**Chlorocebus sabaeus SP3, Sp3 transcription factor [A0A0D9RQA6]**

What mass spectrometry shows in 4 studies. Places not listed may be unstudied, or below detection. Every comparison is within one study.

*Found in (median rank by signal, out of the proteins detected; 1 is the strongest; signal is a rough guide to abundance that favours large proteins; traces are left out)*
- Vero E6 cells — no. 2800 of 6100 (1 study)
- Vero E6 cells (Chlorocebus sabaeus with Severe acute respiratory syndrome coronavirus 2) — no. 2600 of 4400 (3 studies, 1200 to 2900)
- COS-7 cells — no. 4800 of 7900 (1 study)